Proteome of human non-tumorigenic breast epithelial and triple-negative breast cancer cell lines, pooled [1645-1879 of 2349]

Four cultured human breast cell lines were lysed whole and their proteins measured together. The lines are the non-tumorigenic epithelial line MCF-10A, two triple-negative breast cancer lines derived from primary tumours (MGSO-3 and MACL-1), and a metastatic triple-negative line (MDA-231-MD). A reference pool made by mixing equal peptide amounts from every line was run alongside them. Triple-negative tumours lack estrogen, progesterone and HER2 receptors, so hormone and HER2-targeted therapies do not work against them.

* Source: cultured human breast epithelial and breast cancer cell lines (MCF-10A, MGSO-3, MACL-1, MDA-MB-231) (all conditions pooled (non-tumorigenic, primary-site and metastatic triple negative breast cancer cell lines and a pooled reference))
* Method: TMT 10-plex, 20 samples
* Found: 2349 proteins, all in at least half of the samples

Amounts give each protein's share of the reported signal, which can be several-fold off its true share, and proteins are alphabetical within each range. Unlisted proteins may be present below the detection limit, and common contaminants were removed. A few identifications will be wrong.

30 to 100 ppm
* AATF Protein AATF [Q9NY61]
* ABCB7 Iron-sulfur clusters transporter ABCB7, mitochondrial [O75027]
* ABHD10 Palmitoyl-protein thioesterase ABHD10, mitochondrial [Q9NUJ1]
* ACACA Acetyl-CoA carboxylase 1 [Q13085]
* ACSL3 Fatty acid CoA ligase Acsl3 [O95573]
* AGFG1 Arf-GAP domain and FG repeat-containing protein 1 [P52594]
* AK1 Adenylate kinase isoenzyme 1 [P00568]
* AKAP8L A-kinase anchor protein 8-like [Q9ULX6]
* ANKFY1 Rabankyrin-5 [Q9P2R3]
* ANXA8L1/ANXA8 Annexin A8-like protein 1 [Q5VT79]
* AP2A2 AP-2 complex subunit alpha-2 [O94973]
* AP3M1/AP3M2 AP-3 complex subunit mu-1 [Q9Y2T2]
* ARL1 ADP-ribosylation factor-like protein 1 [P40616]
* ARPC5L Actin-related protein 2/3 complex subunit 5-like protein [Q9BPX5]
* ASAH1 Acid ceramidase [Q13510]
* ATAD1 Outer mitochondrial transmembrane helix translocase [Q8NBU5]
* ATF1/CREB1 Cyclic AMP-dependent transcription factor ATF-1 [P18846]
* ATP13A1 Endoplasmic reticulum transmembrane helix translocase [Q9HD20]
* ATP5ME ATP synthase F(0) complex subunit e, mitochondrial [P56385]
* ATP5MJ ATP synthase F(0) complex subunit j, mitochondrial [P56378]
* BCKDHA 2-oxoisovalerate dehydrogenase subunit alpha, mitochondrial [P12694]
* BDH1 D-beta-hydroxybutyrate dehydrogenase, mitochondrial [Q02338]
* BPNT2 Golgi-resident adenosine 3',5'-bisphosphate 3'-phosphatase [Q9NX62]
* BZW2 eIF5-mimic protein 1 [Q9Y6E2]
* CAMK2D Calcium/calmodulin-dependent protein kinase type II subunit delta [Q13557]
* CAMK2G Calcium/calmodulin-dependent protein kinase type II subunit gamma [Q13555]
* CBR1 Carbonyl reductase [NADPH] 1 [P16152]
* CC2D1A Coiled-coil and C2 domain-containing protein 1A [Q6P1N0]
* CCN1 CCN family member 1 [O00622]
* CD2BP2 CD2 antigen cytoplasmic tail-binding protein 2 [O95400]
* CD82 CD82 antigen [P27701]
* CDC23 Cell division cycle protein 23 homolog [Q9UJX2]
* CDK11B/CDK11A Cyclin-dependent kinase 11B [P21127]
* CDK6 Cyclin-dependent kinase 6 [Q00534]
* CDKN2AIPNL CDKN2AIP N-terminal-like protein [Q96HQ2]
* CFAP20 Cilia- and flagella-associated protein 20 [Q9Y6A4]
* CHMP2A Charged multivesicular body protein 2a [O43633]
* CHORDC1 Cysteine and histidine-rich domain-containing protein 1 [Q9UHD1]
* CLIP1 CAP-Gly domain-containing linker protein 1 [P30622]
* CLUH Clustered mitochondria protein homolog [O75153]
* CMAS N-acylneuraminate cytidylyltransferase [Q8NFW8]
* COPE Coatomer subunit epsilon [O14579]
* CPT2 Carnitine O-palmitoyltransferase 2, mitochondrial [P23786]
* CRELD2 Protein disulfide isomerase CRELD2 [Q6UXH1]
* CRKL Crk-like protein [P46109]
* CTSH Pro-cathepsin H [P09668]
* DAB2 Disabled homolog 2 [P98082]
* DAG1 Dystroglycan 1 [Q14118]
* DCTN3 Dynactin subunit 3 [O75935]
* DCTN5 Dynactin subunit 5 [Q9BTE1]
* DDB2 DNA damage-binding protein 2 [Q92466]
* DDX39A ATP-dependent RNA helicase DDX39A [O00148]
* DGLUCY D-glutamate cyclase, mitochondrial [Q7Z3D6]
* DHODH Dihydroorotate dehydrogenase (quinone), mitochondrial [Q02127]
* DIAPH1 Protein diaphanous homolog 1 [O60610]
* DLGAP4 Disks large-associated protein 4 [Q9Y2H0]
* DNAJC19 Mitochondrial import inner membrane translocase subunit TIM14 [Q96DA6]
* DPM1 Dolichol-phosphate mannosyltransferase subunit 1 [O60762]
* EDC4 Enhancer of mRNA-decapping protein 4 [Q6P2E9]
* ERAP1 Endoplasmic reticulum aminopeptidase 1 [Q9NZ08]
* ERC1 ELKS/Rab6-interacting/CAST family member 1 [Q8IUD2]
* ESD S-formylglutathione hydrolase [P10768]
* ETHE1 Persulfide dioxygenase ETHE1, mitochondrial [O95571]
* EXOSC2 Exosome complex component RRP4 [Q13868]
* EXOSC9 Exosome complex component RRP45 [Q06265]
* FDX1 Adrenodoxin, mitochondrial [P10109]
* FKBP10 Peptidyl-prolyl cis-trans isomerase FKBP10 [Q96AY3]
* GATAD2A Transcriptional repressor p66-alpha [Q86YP4]
* GATD3 Glutamine amidotransferase-like class 1 domain-containing protein 3, mitochondrial [P0DPI2]
* GEMIN5 Gem-associated protein 5 [Q8TEQ6]
* GID8 Glucose-induced degradation protein 8 homolog [Q9NWU2]
* GM2A Ganglioside GM2 activator [P17900]
* GOLGA3 Golgin subfamily A member 3 [Q08378]
* GOLIM4 Golgi integral membrane protein 4 [O00461]
* GPKOW G-patch domain and KOW motifs-containing protein [Q92917]
* GSTK1 Glutathione S-transferase kappa 1 [Q9Y2Q3]
* HEXIM1 Protein HEXIM1 [O94992]
* HIP1R Huntingtin-interacting protein 1-related protein [O75146]
* HSPB8 Heat shock protein beta-8 [Q9UJY1]
* HYPK Huntingtin-interacting protein K [Q9NX55]
* IGF2R Cation-independent mannose-6-phosphate receptor [P11717]
* IKBIP Inhibitor of nuclear factor kappa-B kinase-interacting protein [Q70UQ0]
* IQGAP2 Ras GTPase-activating-like protein IQGAP2 [Q13576]
* ISCU Iron-sulfur cluster assembly enzyme ISCU [Q9H1K1]
* JAGN1 Protein jagunal homolog 1 [Q8N5M9]
* JPT2 Jupiter microtubule associated homolog 2 [Q9H910]
* KIF4A Chromosome-associated kinesin KIF4A [O95239]
* KRI1 Protein KRI1 homolog [Q8N9T8]
* LAMC1 Laminin subunit gamma-1 [P11047]
* LAMC2 Laminin subunit gamma-2 [Q13753]
* LAMP1 Lysosome-associated membrane glycoprotein 1 [P11279]
* LAMTOR5 Ragulator complex protein LAMTOR5 [O43504]
* LEMD2 LEM domain-containing protein 2 [Q8NC56]
* LGALS3 Galectin-3 [P17931]
* LIG1 DNA ligase 1 [P18858]
* LNPEP Leucyl-cystinyl aminopeptidase [Q9UIQ6]
* LPCAT1 Lysophosphatidylcholine acyltransferase 1 [Q8NF37]
* LRRFIP2 Leucine-rich repeat flightless-interacting protein 2 [Q9Y608]
* LSM12 Protein LSM12 [Q3MHD2]
* LSM14B Protein LSM14 homolog B [Q9BX40]
* LSM8 U6 snRNA-associated Sm-like protein LSm8 [O95777]
* LTV1 Protein LTV1 homolog [Q96GA3]
* MAGED2 Melanoma-associated antigen D2 [Q9UNF1]
* MAPK1 Mitogen-activated protein kinase 1 [P28482]
* MARCKSL1 MARCKS-related protein [P49006]
* MAT2B Methionine adenosyltransferase 2 subunit beta [Q9NZL9]
* MBOAT7 Membrane-bound acylglycerophosphatidylinositol O-acyltransferase MBOAT7 [Q96N66]
* MED4 Mediator of RNA polymerase II transcription subunit 4 [Q9NPJ6]
* MICOS13 MICOS complex subunit MIC13 [Q5XKP0]
* MRPL14 Large ribosomal subunit protein uL14m [Q6P1L8]
* MRPL19 Large ribosomal subunit protein bL19m [P49406]
* MRPL43 Large ribosomal subunit protein mL43 [Q8N983]
* MRPS10 Small ribosomal subunit protein uS10m [P82664]
* MRPS23 Small ribosomal subunit protein mS23 [Q9Y3D9]
* MRPS27 Small ribosomal subunit protein mS27 [Q92552]
* MRPS6 Small ribosomal subunit protein bS6m [P82932]
* MRPS7 Small ribosomal subunit protein uS7m [Q9Y2R9]
* MSH6 DNA mismatch repair protein Msh6 [P52701]
* MTHFD2 Bifunctional methylenetetrahydrofolate dehydrogenase/cyclohydrolase, mitochondrial [P13995]
* MYO18A Unconventional myosin-XVIIIa [Q92614]
* MYO1E Unconventional myosin-Ie [Q12965]
* NAPG Gamma-soluble NSF attachment protein [Q99747]
* NCAPD2 Condensin complex subunit 1 [Q15021]
* NDE1/NDEL1 Nuclear distribution protein nudE homolog 1 [Q9NXR1]
* NDUFS2 NADH dehydrogenase [ubiquinone] iron-sulfur protein 2, mitochondrial [O75306]
* NFIC Nuclear factor 1 C-type [P08651]
* NHERF1 Na(+)/H(+) exchange regulatory cofactor NHE-RF1 [O14745]
* NHERF2 Na(+)/H(+) exchange regulatory cofactor NHE-RF2 [Q15599]
* NMES1 Normal mucosa of esophagus-specific gene 1 protein [Q9C002]
* NOB1 RNA-binding protein NOB1 [Q9ULX3]
* NOL6 Nucleolar protein 6 [Q9H6R4]
* NOM1 Nucleolar MIF4G domain-containing protein 1 [Q5C9Z4]
* NSA2 Ribosome biogenesis protein NSA2 homolog [O95478]
* NSD2 Histone-lysine N-methyltransferase NSD2 [O96028]
* NT5DC2 5'-nucleotidase domain-containing protein 2 [Q9H857]
* PAFAH1B1 Platelet-activating factor acetylhydrolase IB subunit beta [P43034]
* PAFAH1B3 Platelet-activating factor acetylhydrolase IB subunit alpha1 [Q15102]
* PBRM1 Protein polybromo-1 [Q86U86]
* PCYOX1L Prenylcysteine oxidase 1-like [Q8NBM8]
* PCYT1A Choline-phosphate cytidylyltransferase A [P49585]
* PDCD6 Programmed cell death protein 6 [O75340]
* PDIA5 Protein disulfide-isomerase A5 [Q14554]
* PFDN4 Prefoldin subunit 4 [Q9NQP4]
* PGM2 Phosphopentomutase [Q96G03]
* PHF5A PHD finger-like domain-containing protein 5A [Q7RTV0]
* PHPT1 14 kDa phosphohistidine phosphatase [Q9NRX4]
* PIGK GPI-anchor transamidase [Q92643]
* PIGS GPI-anchor transamidase component PIGS [Q96S52]
* PLBD2 Putative phospholipase B-like 2 [Q8NHP8]
* PLD3 5'-3' exonuclease PLD3 [Q8IV08]
* PNO1 RNA-binding protein PNO1 [Q9NRX1]
* PODXL Podocalyxin [O00592]
* POFUT1 GDP-fucose protein O-fucosyltransferase 1 [Q9H488]
* POLD1 DNA polymerase delta catalytic subunit [P28340]
* POLR2L DNA-directed RNA polymerases I, II, and III subunit RPABC5 [P62875]
* PPFIBP1 Liprin-beta-1 [Q86W92]
* PPIG Peptidyl-prolyl cis-trans isomerase G [Q13427]
* PPME1 Protein phosphatase methylesterase 1 [Q9Y570]
* PPP1R10 Serine/threonine-protein phosphatase 1 regulatory subunit 10 [Q96QC0]
* PPP1R7 Protein phosphatase 1 regulatory subunit 7 [Q15435]
* PPP4R3A Serine/threonine-protein phosphatase 4 regulatory subunit 3A [Q6IN85]
* PPP6C Serine/threonine-protein phosphatase 6 catalytic subunit [O00743]
* PRRC1 Protein PRRC1 [Q96M27]
* PSMD8 26S proteasome non-ATPase regulatory subunit 8 [P48556]
* PSPH Phosphoserine phosphatase [P78330]
* PTGS1 Prostaglandin G/H synthase 1 [P23219]
* PTPN11 Tyrosine-protein phosphatase non-receptor type 11 [Q06124]
* PURB Transcriptional regulator protein Pur-beta [Q96QR8]
* PWP2 Periodic tryptophan protein 2 homolog [Q15269]
* PYGL/PYGM Glycogen phosphorylase, liver form [P06737]
* RAB11FIP1 Rab11 family-interacting protein 1 [Q6WKZ4]
* RAB13 Ras-related protein Rab-13 [P51153]
* RAB25 Ras-related protein Rab-25 [P57735]
* RAVER1 Ribonucleoprotein PTB-binding 1 [Q8IY67]
* RBM12B RNA-binding protein 12B [Q8IXT5]
* RBM26 RNA-binding protein 26 [Q5T8P6]
* REXO4 RNA exonuclease 4 [Q9GZR2]
* RFC2 Replication factor C subunit 2 [P35250]
* RFC3 Replication factor C subunit 3 [P40938]
* RFC5 Replication factor C subunit 5 [P40937]
* RPL7L1 Ribosomal protein uL30-like [Q6DKI1]
* RPS29 Small ribosomal subunit protein uS14 [P62273]
* RRAGC/RRAGD Ras-related GTP-binding protein C [Q9HB90]
* RTN1 Reticulon-1 [Q16799]
* S100P Protein S100-P [P25815]
* SCRIB Protein scribble homolog [Q14160]
* SEC13 Protein SEC13 homolog [P55735]
* SEC23B Protein transport protein Sec23B [Q15437]
* SELENOI Ethanolaminephosphotransferase 1 [Q9C0D9]
* SEPTIN3 Neuronal-specific septin-3 [Q9UH03]
* SIN3A Paired amphipathic helix protein Sin3a [Q96ST3]
* SLAIN2 SLAIN motif-containing protein 2 [Q9P270]
* SLC25A10 Mitochondrial dicarboxylate carrier [Q9UBX3]
* SLC27A4 Long-chain fatty acid transport protein 4 [Q6P1M0]
* SLC2A1 Solute carrier family 2, facilitated glucose transporter member 1 [P11166]
* SLC35B2 Adenosine 3'-phospho 5'-phosphosulfate transporter 1 [Q8TB61]
* SLC4A2 Anion exchange protein 2 [P04920]
* SLC7A1/SLC7A2 High affinity cationic amino acid transporter 1 [P30825]
* SP100 Nuclear autoantigen Sp-100 [P23497]
* SPATS2L SPATS2-like protein [Q9NUQ6]
* SPINT2 Kunitz-type protease inhibitor 2 [O43291]
* SRM Spermidine synthase [P19623]
* STAM Signal transducing adapter molecule 1 [Q92783]
* STK24 Serine/threonine-protein kinase 24 [Q9Y6E0]
* STUB1 E3 ubiquitin-protein ligase CHIP [Q9UNE7]
* STX6 Syntaxin-6 [O43752]
* SUPT6H Transcription elongation factor SPT6 [Q7KZ85]
* SYMPK Symplekin [Q92797]
* TBL2 Transducin beta-like protein 2 [Q9Y4P3]
* TIMM10 Mitochondrial import inner membrane translocase subunit Tim10 [P62072]
* TLN2 Talin-2 [Q9Y4G6]
* TP53BP1 TP53-binding protein 1 [Q12888]
* TRA2A Transformer-2 protein homolog alpha [Q13595]
* TRIP10 Cdc42-interacting protein 4 [Q15642]
* TRMT112 Multifunctional methyltransferase subunit TRM112-like protein [Q9UI30]
* TSG101 Tumor susceptibility gene 101 protein [Q99816]
* TTC1 Tetratricopeptide repeat protein 1 [Q99614]
* TUBA3D/TUBA3C/TUBA3E/… Tubulin alpha-3D chain [P0DPH8]
* TUBB2B/TUBB2A Tubulin beta-2B chain [Q9BVA1]
* TUBB3 Tubulin beta-3 chain [Q13509]
* TWF1 Twinfilin-1 [Q12792]
* TWF2 Twinfilin-2 [Q6IBS0]
* TXNDC17 Thioredoxin domain-containing protein 17 [Q9BRA2]
* UBR4 E3 ubiquitin-protein ligase UBR4 [Q5T4S7]
* UBR7 Putative E3 ubiquitin-protein ligase UBR7 [Q8N806]
* UQCRQ Cytochrome b-c1 complex subunit 8 [O14949]
* UTP11 Probable U3 small nucleolar RNA-associated protein 11 [Q9Y3A2]
* UTP18 U3 small nucleolar RNA-associated protein 18 homolog [Q9Y5J1]
* VAMP3 Vesicle-associated membrane protein 3 [Q15836]
* WDR26 WD repeat-containing protein 26 [Q9H7D7]
* WDR33 pre-mRNA 3' end processing protein WDR33 [Q9C0J8]
* XRCC1 DNA repair protein XRCC1 [P18887]
* YTHDC1 YTH domain-containing protein 1 [Q96MU7]
* ZC3H4 Zinc finger CCCH domain-containing protein 4 [Q9UPT8]
* ZNF326 DBIRD complex subunit ZNF326 [Q5BKZ1]